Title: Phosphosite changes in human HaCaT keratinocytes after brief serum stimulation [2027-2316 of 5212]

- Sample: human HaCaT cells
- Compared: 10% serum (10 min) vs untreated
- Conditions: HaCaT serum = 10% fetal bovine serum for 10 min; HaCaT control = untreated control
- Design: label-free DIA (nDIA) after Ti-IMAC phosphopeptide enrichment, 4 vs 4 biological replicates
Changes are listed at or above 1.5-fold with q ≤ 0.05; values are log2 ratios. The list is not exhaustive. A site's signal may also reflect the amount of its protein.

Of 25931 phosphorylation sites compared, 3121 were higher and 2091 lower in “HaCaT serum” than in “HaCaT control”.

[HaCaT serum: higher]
MYO9B S1972 [Q13459]: +3.1, 4/4 agree, q=0.006; RBBP7 S95 [Q16576]: +3.1, 4/4 agree, q=0.01; IFIT3 S374 [O14879]: +3.1, 4/4 agree, q=0.02; ELK1 S422 [P19419]: +3.1, 4/4 agree, q=0.005; SH2D3C S447 [Q8N5H7]: +3.1, 4/4 agree, q=0.03; AQR S16 [O60306]: +3.1, 4/4 agree, q=0.02; RIC1 S1037 [Q4ADV7]: +3.1, 4/4 agree, q=0.002; PRRC2B S1132 [Q5JSZ5]: +3.1, 4/4 agree, q=0.02; PKN2 T516 [Q16513]: +3.1, 4/4 agree, q=0.0006; ZNF638 S885 [Q14966]: +3.1, 4/4 agree, q=0.002; EPHA1 S908 [P21709]: +3.1, 4/4 agree, q=0.02; RPS6KA4 S678 [O75676]: +3.0, 4/4 agree, q=0.003; ARHGEF28 S558 [Q8N1W1]: +3.0, 4/4 agree, q=0.01; TMEM245 S877 [Q9H330]: +3.0, 4/4 agree, q=0.003; MAST2 S1032 [Q6P0Q8]: +3.0, 4/4 agree, q=0.0009; RIF1 S1151 [Q5UIP0]: +3.0, 4/4 agree, q=0.02; SSH1 S894 [Q8WYL5]: +3.0, 4/4 agree, q=0.02; VPS13C S2485 [Q709C8]: +3.0, 4/4 agree, q=0.003.
SECISBP2L S231 [Q93073]: +3.0, 4/4 agree, q=0.02; DAAM1 T675 [Q9Y4D1]: +3.0, 4/4 agree, q=0.006; BMAL1 S42 [O00327]: +3.0, 4/4 agree, q=0.03; CDC27 S364 [P30260]: +3.0, 4/4 agree, q=7e-06; ERBB2 T701 [P04626]: +3.0, 4/4 agree, q=0.02; HDLBP S904 [Q00341]: +3.0, 4/4 agree, q=0.009; ZSCAN25 S300 [Q6NSZ9]: +3.0, 4/4 agree, q=0.0006; BABAM1 S66 [Q9NWV8]: +3.0, 4/4 agree, q=0.02; PRKCD S130 [Q05655]: +3.0, 4/4 agree, q=0.02; DHX29 T1361 [Q7Z478]: +3.0, 4/4 agree, q=0.0009; TFEB S151 [P19484]: +3.0, 4/4 agree, q=0.02; MKI67 S507 [P46013]: +3.0, 4/4 agree, q=9e-06; TSC22D2 S598 [O75157]: +3.0, 4/4 agree, q=0.02; CASP3 S26 [P42574]: +3.0, 4/4 agree, q=0.02; HNRNPM S637 [P52272]: +3.0, 4/4 agree, q=2e-05; GRHL2 S219 [Q6ISB3]: +3.0, 4/4 agree, q=0.01; HDGF S107 [P51858]: +3.0, 4/4 agree, q=0.02; MAPK8 Y185 [P45983]: +3.0, 4/4 agree, q=0.002.
DGKZ T71 [Q13574]: +3.0, 4/4 agree, q=0.003; KMT2A S187 [Q03164]: +3.0, 4/4 agree, q=0.0001; ARHGEF7 S392 [Q14155]: +3.0, 4/4 agree, q=0.004; REPS1 S143 [Q96D71]: +3.0, 4/4 agree, q=0.001; UBN2 T243 [Q6ZU65]: +3.0, 4/4 agree, q=0.001; DAG1 S888 [Q14118]: +3.0, 4/4 agree, q=0.04; PALS1 S143 [Q8N3R9]: +3.0, 4/4 agree, q=0.02; KMT2C S2068 [Q8NEZ4]: +3.0, 4/4 agree, q=0.0001; NUP153 S516 [P49790]: +3.0, 4/4 agree, q=0.005; AKT2 S474 [P31751]: +3.0, 4/4 agree, q=0.001; PHACTR2 S560 [O75167]: +3.0, 4/4 agree, q=0.0003; ZBTB1 S305 [Q9Y2K1]: +3.0, 4/4 agree, q=0.01; ERF T7 [P50548]: +3.0, 4/4 agree, q=0.003; WASHC2A S288 [Q641Q2]: +3.0, 4/4 agree, q=0.001; LIMA1 S61 [Q9UHB6]: +3.0, 4/4 agree, q=0.0006; AKAP13 S2563 [Q12802]: +2.9, 4/4 agree, q=0.0004; CTDP1 S841 [Q9Y5B0]: +2.9, 4/4 agree, q=0.002; CAMKK1 S111 [Q8N5S9]: +2.9, 4/4 agree, q=0.007.
GAB1 S389 [Q13480]: +2.9, 4/4 agree, q=0.003; NEDD4L S225 [Q96PU5]: +2.9, 4/4 agree, q=0.0006; CRIP2 S195 [P52943]: +2.9, 4/4 agree, q=0.009; KIF4A T799 [O95239]: +2.9, 4/4 agree, q=0.01; PCNX1 S692 [Q96RV3]: +2.9, 4/4 agree, q=0.009; PCLAF S28 [Q15004]: +2.9, 4/4 agree, q=0.003; ZBTB14 T253 [O43829]: +2.9, 4/4 agree, q=0.002; DYNC1LI1 T213 [Q9Y6G9]: +2.9, 4/4 agree, q=0.03; PIK3C2B S308 [O00750]: +2.9, 4/4 agree, q=0.003; RBMS2 Y282 [Q15434]: +2.9, 4/4 agree, q=0.004; ADGRE5 S831 [P48960]: +2.9, 4/4 agree, q=6e-05; DSG4 S760 [Q86SJ6]: +2.9, 4/4 agree, q=0.04; SSH2 S784 [Q76I76]: +2.9, 4/4 agree, q=0.002; ASH1L S1226 [Q9NR48]: +2.9, 4/4 agree, q=0.001; KRCC1 S183 [Q9NPI7]: +2.9, 4/4 agree, q=0.004; RPS6KA3 S386 [P51812]: +2.9, 4/4 agree, q=4e-05; TMEM154 S155 [Q6P9G4]: +2.9, 4/4 agree, q=0.0009; PTPDC1 S438 [A2A3K4]: +2.9, 4/4 agree, q=8e-05.
USP20 S333 [Q9Y2K6]: +2.9, 4/4 agree, q=8e-05; NPAT S1296 [Q14207]: +2.9, 4/4 agree, q=0.02; NCK1 S89 [P16333]: +2.9, 4/4 agree, q=0.0008; NACAD S1538 [O15069]: +2.9, 4/4 agree, q=0.0005; SEC23IP S737 [Q9Y6Y8]: +2.9, 4/4 agree, q=0.006; N4BP1 S398 [O75113]: +2.9, 4/4 agree, q=0.01; KANSL1 S820 [Q7Z3B3]: +2.9, 4/4 agree, q=0.02; TACC2 S97 [O95359]: +2.9, 4/4 agree, q=0.03; TRAPPC8 Y260 [Q9Y2L5]: +2.9, 4/4 agree, q=0.02; EML4 S94 [Q9HC35]: +2.9, 4/4 agree, q=0.005; SFR1 S61 [Q86XK3]: +2.9, 4/4 agree, q=0.005; BLOC1S4 S186 [Q9NUP1]: +2.9, 4/4 agree, q=0.004; KMT2C T2008 [Q8NEZ4]: +2.9, 4/4 agree, q=0.04; CAST S295 [P20810]: +2.9, 4/4 agree, q=0.005; EPS8 S476 [Q12929]: +2.9, 4/4 agree, q=0.03; PLIN3 S130 [O60664]: +2.9, 4/4 agree, q=0.02; DDX52 S22 [Q9Y2R4]: +2.9, 4/4 agree, q=0.01; SNTB2 S129 [Q13425]: +2.9, 4/4 agree, q=0.02.
CENPT S188 [Q96BT3]: +2.9, 4/4 agree, q=0.0006; FLG T1488 [P20930]: +2.9, 4/4 agree, q=0.04; RAI14 S293 [Q9P0K7]: +2.9, 4/4 agree, q=0.01; USP28 S375 [Q96RU2]: +2.9, 4/4 agree, q=0.0007; CAD S1406 [P27708]: +2.9, 4/4 agree, q=4e-05; HECTD4 S1075 [Q9Y4D8]: +2.9, 4/4 agree, q=0.04; MORC3 S514 [Q14149]: +2.8, 4/4 agree, q=0.007; RNF40 T529 [O75150]: +2.8, 4/4 agree, q=0.03; BIRC6 S3742 [Q9NR09]: +2.8, 4/4 agree, q=0.04; C2CD3 S260 [Q4AC94]: +2.8, 4/4 agree, q=0.0005; PARP10 S663 [Q53GL7]: +2.8, 4/4 agree, q=0.02; KANK2 S540 [Q63ZY3]: +2.8, 4/4 agree, q=8e-05; VASP S239 [P50552]: +2.8, 4/4 agree, q=0.04; CUX1 S1496 [P39880]: +2.8, 4/4 agree, q=0.007; TOPBP1 S817 [Q92547]: +2.8, 4/4 agree, q=0.04; PKP4 S106 [Q99569]: +2.8, 4/4 agree, q=0.02; TPR S2155 [P12270]: +2.8, 4/4 agree, q=8e-06; ANKRD13A T212 [Q8IZ07]: +2.8, 4/4 agree, q=0.003.
MICALL2 S726 [Q8IY33]: +2.8, 4/4 agree, q=0.007; ESPN S338 and/or S342 [B1AK53]: +2.8, 4/4 agree, q=0.02; PCM1 S1335 [Q15154]: +2.8, 4/4 agree, q=0.001; ARID1A S631 [O14497]: +2.8, 4/4 agree, q=0.04; PKN2 S21 [Q16513]: +2.8, 4/4 agree, q=0.0005; EIF3A S584 [Q14152]: +2.8, 4/4 agree, q=0.001; WNK1 S11 [Q9H4A3]: +2.8, 4/4 agree, q=0.03; DOCK5 S1756 [Q9H7D0]: +2.8, 4/4 agree, q=0.001; MACO1 S244 [Q8N5G2]: +2.8, 4/4 agree, q=0.02; PTPN13 S442 [Q12923]: +2.8, 4/4 agree, q=0.04; PCF11 T785 [O94913]: +2.8, 4/4 agree, q=0.007; NAA30 S190 [Q147X3]: +2.8, 4/4 agree, q=9e-06; CEP131 T137 [Q9UPN4]: +2.8, 4/4 agree, q=0.03; AAK1 S846 [Q2M2I8]: +2.8, 4/4 agree, q=0.001; ATXN3 S265 [P54252]: +2.8, 4/4 agree, q=0.0006; ITGB4 S1364 [P16144]: +2.8, 4/4 agree, q=0.01; SOS2 S1315 [Q07890]: +2.8, 4/4 agree, q=0.005; GAB2 T391 [Q9UQC2]: +2.8, 4/4 agree, q=0.002.
KLC4 S566 [Q9NSK0]: +2.8, 4/4 agree, q=0.002; FOXJ3 S489 [Q9UPW0]: +2.8, 4/4 agree, q=0.005; DCTN4 S196 [Q9UJW0]: +2.8, 4/4 agree, q=0.0001; DENND2B S622 [P78524]: +2.8, 4/4 agree, q=0.003; ZNF830 S225 [Q96NB3]: +2.8, 4/4 agree, q=5e-05; NUP214 T1021 [P35658]: +2.8, 4/4 agree, q=0.006; ATG9A S761 [Q7Z3C6]: +2.8, 4/4 agree, q=0.0009; EIF2A S526 [Q9BY44]: +2.7, 4/4 agree, q=0.0007; CASZ1 S895 [Q86V15]: +2.7, 4/4 agree, q=0.05; ZMYND8 S425 [Q9ULU4]: +2.7, 4/4 agree, q=0.0002; MAP2K2 S226 [P36507]: +2.7, 4/4 agree, q=2e-05; NCL S580 [P19338]: +2.7, 4/4 agree, q=3e-05; RPS6KA1 S380 [Q15418]: +2.7, 4/4 agree, q=4e-05; RIN1 S726 [Q13671]: +2.7, 4/4 agree, q=0.03; ZFC3H1 S352 [O60293]: +2.7, 4/4 agree, q=4e-05; AHNAK2 S4897 [Q8IVF2]: +2.7, 4/4 agree, q=7e-06; CBX8 S256 [Q9HC52]: +2.7, 4/4 agree, q=0.0005; FLG T2461 [P20930]: +2.7, 4/4 agree, q=0.02.
EZR S539 [P15311]: +2.7, 4/4 agree, q=0.008.

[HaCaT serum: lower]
MAST4 S248 [O15021]: -1.9, 4/4 agree, q=0.0005; PACS1 S529 [Q6VY07]: -1.9, 4/4 agree, q=0.02; DENND1A S523 [Q8TEH3]: -1.9, 4/4 agree, q=0.01; FAM83B S869 [Q5T0W9]: -1.9, 4/4 agree, q=9e-06; COL17A1 S150 [Q9UMD9]: -1.9, 4/4 agree, q=0.04; COL17A1 S148 [Q9UMD9]: -1.9, 4/4 agree, q=0.04; LYSMD1 S33 [Q96S90]: -1.9, 4/4 agree, q=0.02; ATG9A S654 [Q7Z3C6]: -1.9, 4/4 agree, q=0.05; NAV1 S1382 [Q8NEY1]: -1.8, 4/4 agree, q=0.04; RUSC2 S559 [Q8N2Y8]: -1.8, 4/4 agree, q=0.02; AJUBA S133 [Q96IF1]: -1.8, 4/4 agree, q=0.005; PHACTR4 S291 [Q8IZ21]: -1.8, 4/4 agree, q=0.001; MTCL1 S77 [Q9Y4B5]: -1.8, 4/4 agree, q=0.03; EEIG2 S193 [Q5T8I3]: -1.8, 4/4 agree, q=0.03; ENSA S84 [O43768]: -1.8, 4/4 agree, q=0.05; SDCBP2 S7 [Q9H190]: -1.8, 4/4 agree, q=0.02; MAP3K11 S793 [Q16584]: -1.8, 4/4 agree, q=0.01; MAP3K11 S789 [Q16584]: -1.8, 4/4 agree, q=0.01; SPEN S2481 [Q96T58]: -1.8, 4/4 agree, q=0.02; TSHZ1 S489 [Q6ZSZ6]: -1.8, 4/4 agree, q=0.02; FAM83G S726 [A6ND36]: -1.8, 4/4 agree, q=0.006.
ARFGEF3 S1991 [Q5TH69]: -1.8, 4/4 agree, q=0.01; USP54 S632 [Q70EL1]: -1.8, 4/4 agree, q=0.006; HIRA S549 [P54198]: -1.8, 4/4 agree, q=0.01; SHROOM3 S439 [Q8TF72]: -1.8, 4/4 agree, q=0.02; SHROOM3 S443 [Q8TF72]: -1.8, 4/4 agree, q=0.02; PHACTR4 S344 [Q8IZ21]: -1.8, 4/4 agree, q=0.04; CCDC85C S293 [A6NKD9]: -1.8, 4/4 agree, q=0.01; CUL4B S53 [Q13620]: -1.8, 4/4 agree, q=0.02; CTTNBP2NL S484 [Q9P2B4]: -1.8, 4/4 agree, q=0.009; MEF2A S235 [Q02078]: -1.8, 4/4 agree, q=0.0004; TUT7 T1414 [Q5VYS8]: -1.8, 4/4 agree, q=0.04; EXPH5 S948 [Q8NEV8]: -1.8, 4/4 agree, q=0.0001; EEA1 S356 [Q15075]: -1.8, 4/4 agree, q=0.01; UBTF S449 [P17480]: -1.8, 4/4 agree, q=0.005; POLDIP2 S288 [Q9Y2S7]: -1.8, 4/4 agree, q=0.02; ORC1 S273 [Q13415]: -1.8, 4/4 agree, q=0.05; PLEKHA7 S565 [Q6IQ23]: -1.8, 4/4 agree, q=0.001; PLEKHA5 S596 [Q9HAU0]: -1.8, 4/4 agree, q=0.001; TFG T372 [Q92734]: -1.8, 4/4 agree, q=0.009; RIPOR1 T425 [Q6ZS17]: -1.8, 4/4 agree, q=0.02; MAST4 S2357 [O15021]: -1.8, 4/4 agree, q=0.04.
ARHGAP21 S1383 [Q5T5U3]: -1.8, 4/4 agree, q=0.002; PHF6 S155 [Q8IWS0]: -1.8, 4/4 agree, q=0.01; ENAH T489 [Q8N8S7]: -1.8, 4/4 agree, q=9e-05; BCL3 S374 [P20749]: -1.8, 4/4 agree, q=0.02; COL17A1 S85 [Q9UMD9]: -1.8, 4/4 agree, q=0.002; PPP1R13L Y109 [Q8WUF5]: -1.8, 4/4 agree, q=0.03; FHIP1B S897 [Q8N612]: -1.8, 4/4 agree, q=0.003; NACA S1977 [E9PAV3]: -1.8, 4/4 agree, q=0.005; SIK3 S34 [Q9Y2K2]: -1.8, 4/4 agree, q=0.02; SBF1 T1694 [O95248]: -1.8, 4/4 agree, q=0.01; DOCK6 S1343 [Q96HP0]: -1.8, 4/4 agree, q=0.001; TEDC2 S125 [Q7L2K0]: -1.8, 4/4 agree, q=0.002; FYB1 S46 [O15117]: -1.8, 4/4 agree, q=0.03; CNNM4 S728 [Q6P4Q7]: -1.8, 4/4 agree, q=0.005; ARHGEF11 T668 [O15085]: -1.8, 4/4 agree, q=0.04; KALRN S1773 [O60229]: -1.8, 4/4 agree, q=0.04; PTPRK S856 [Q15262]: -1.8, 4/4 agree, q=0.002; EIF4ENIF1 T891 [Q9NRA8]: -1.8, 4/4 agree, q=0.002; ARHGAP21 S616 [Q5T5U3]: -1.8, 4/4 agree, q=0.0008; ZC3H13 S356 [Q5T200]: -1.8, 4/4 agree, q=0.009; CAMSAP2 S936 [Q08AD1]: -1.8, 4/4 agree, q=0.009.
MAP7 S209 [Q14244]: -1.8, 4/4 agree, q=0.0004; NHSL3 S620 [Q9P206]: -1.8, 4/4 agree, q=0.0001; CRTC1 S64 [Q6UUV9]: -1.8, 4/4 agree, q=0.0002; MACC1 S34 [Q6ZN28]: -1.8, 4/4 agree, q=0.03; ZC3H13 T354 [Q5T200]: -1.8, 4/4 agree, q=0.009; PDZD2 S692 [O15018]: -1.8, 4/4 agree, q=0.008; SIPA1L1 S1366 [O43166]: -1.8, 4/4 agree, q=0.02; CRACDL S609 [Q6NV74]: -1.8, 4/4 agree, q=0.01; PPP1R13L S280 [Q8WUF5]: -1.7, 4/4 agree, q=4e-05; PPP1R13L S158 [Q8WUF5]: -1.7, 4/4 agree, q=0.001; ARFGEF2 S214 [Q9Y6D5]: -1.7, 4/4 agree, q=0.03; ZMYM5 S218 [Q9UJ78]: -1.7, 4/4 agree, q=0.03; LSR T336 [Q86X29]: -1.7, 4/4 agree, q=0.006; COL17A1 S172 [Q9UMD9]: -1.7, 4/4 agree, q=0.04; MARF1 S746 [Q9Y4F3]: -1.7, 4/4 agree, q=0.02; SHANK2 S831 [Q9UPX8]: -1.7, 4/4 agree, q=0.0009; PPP1R13L S268 [Q8WUF5]: -1.7, 4/4 agree, q=0.0005; PHF6 S199 [Q8IWS0]: -1.7, 4/4 agree, q=0.01; HSPH1 S2 [Q92598]: -1.7, 4/4 agree, q=0.05; DAXX S702 [Q9UER7]: -1.7, 4/4 agree, q=0.009; SLC4A7 S242 [Q9Y6M7]: -1.7, 4/4 agree, q=0.02.
RICTOR S1313 [Q6R327]: -1.7, 4/4 agree, q=0.05; SCAF1 T989 [Q9H7N4]: -1.7, 4/4 agree, q=0.03; LSM14B S165 [Q9BX40]: -1.7, 4/4 agree, q=0.0007; MID1 S92 [O15344]: -1.7, 4/4 agree, q=0.02; NCKAP5L S493 [Q9HCH0]: -1.7, 4/4 agree, q=0.005; DPYSL3 S518 [Q14195]: -1.7, 4/4 agree, q=0.04; KRT5 S2 [P13647]: -1.7, 4/4 agree, q=0.005; SOWAHC S213 [Q53LP3]: -1.7, 4/4 agree, q=3e-05; GAB1 S253 [Q13480]: -1.7, 4/4 agree, q=0.02; JCAD S837 [Q9P266]: -1.7, 4/4 agree, q=0.006; FAM117A S178 [Q9C073]: -1.7, 4/4 agree, q=0.03; SP4 S136 [Q02446]: -1.7, 4/4 agree, q=0.006; RAB12 S21 [Q6IQ22]: -1.7, 4/4 agree, q=1e-05; MICALL1 S578 [Q8N3F8]: -1.7, 4/4 agree, q=2e-05; EIF4G1 S1080 [Q04637]: -1.7, 4/4 agree, q=0.008; PPFIBP1 S582 [Q86W92]: -1.7, 4/4 agree, q=0.01; SEC16A S1356 [O15027]: -1.7, 4/4 agree, q=0.02; IRX4 S430 [P78413]: -1.7, 4/4 agree, q=0.04; SEPTIN5 S327 [Q99719]: -1.7, 4/4 agree, q=0.002; PPP1R13B S332 [Q96KQ4]: -1.7, 4/4 agree, q=0.006; MON2 S6 [Q7Z3U7]: -1.7, 4/4 agree, q=0.03.
HIVEP3 S2382 [Q5T1R4]: -1.7, 4/4 agree, q=0.007; ZC3HAV1 T273 [Q7Z2W4]: -1.7, 4/4 agree, q=0.02; PTK2 S722 [Q05397]: -1.7, 4/4 agree, q=0.0005; MEX3C S537 [Q5U5Q3]: -1.7, 4/4 agree, q=0.02; EXPH5 T279 [Q8NEV8]: -1.7, 4/4 agree, q=0.04; CARD11 S886 [Q9BXL7]: -1.7, 4/4 agree, q=1e-05; NAV2 S1319 [Q8IVL1]: -1.7, 4/4 agree, q=0.04; RANBP3 S333 [Q9H6Z4]: -1.7, 4/4 agree, q=0.002; TPPP S160 [O94811]: -1.7, 4/4 agree, q=0.01; KIF22 S412 [Q14807]: -1.7, 4/4 agree, q=0.008; ARHGEF26 S80 [Q96DR7]: -1.7, 4/4 agree, q=0.04; EEF1A1 S414 [P68104]: -1.7, 4/4 agree, q=0.02; U2SURP S37 [O15042]: -1.7, 4/4 agree, q=0.02; KLRG2 S158 [A4D1S0]: -1.7, 4/4 agree, q=0.0002; ZDHHC5 S296 [Q9C0B5]: -1.7, 4/4 agree, q=0.02; DENND2C S190 [Q68D51]: -1.7, 4/4 agree, q=0.003; TOGARAM1 S762 [Q9Y4F4]: -1.7, 4/4 agree, q=0.03; MKI67 T1139 [P46013]: -1.7, 4/4 agree, q=0.003; SYTL2 S455 [Q9HCH5]: -1.7, 4/4 agree, q=0.04; PRPF8 S1355 [Q6P2Q9]: -1.7, 4/4 agree, q=0.01; PKP3 S260 [Q9Y446]: -1.7, 4/4 agree, q=0.006.
RUFY2 T269 and/or T276 [Q8WXA3]: -1.7, 4/4 agree, q=0.02; COBL S284 [O75128]: -1.7, 4/4 agree, q=0.002; FAM117A S319 [Q9C073]: -1.7, 4/4 agree, q=0.02; MPHOSPH8 S164 [Q99549]: -1.7, 4/4 agree, q=0.02; AAK1 T674 [Q2M2I8]: -1.7, 4/4 agree, q=0.02; MISP S395 [Q8IVT2]: -1.7, 4/4 agree, q=0.04; BNC1 S338 [Q01954]: -1.7, 4/4 agree, q=0.04; ANKLE2 S919 [Q86XL3]: -1.7, 4/4 agree, q=0.01; CDC42EP4 S109 [Q9H3Q1]: -1.7, 4/4 agree, q=0.007; DPYSL3 T514 [Q14195]: -1.7, 4/4 agree, q=0.04; DSG2 S1118 [Q14126]: -1.7, 4/4 agree, q=0.03; RANBP10 S365 [Q6VN20]: -1.7, 4/4 agree, q=8e-05; CAMKK1 S100 [Q8N5S9]: -1.6, 4/4 agree, q=0.003; BAIAP2L1 S414 [Q9UHR4]: -1.6, 4/4 agree, q=7e-05; SFMBT1 S775 [Q9UHJ3]: -1.6, 4/4 agree, q=0.02; MYO18A S160 [Q92614]: -1.6, 4/4 agree, q=0.008; SIPA1L1 S1149 [O43166]: -1.6, 4/4 agree, q=0.02; TJP2 T445 [Q9UDY2]: -1.6, 4/4 agree, q=0.001; SECISBP2 S370 [Q96T21]: -1.6, 4/4 agree, q=0.01.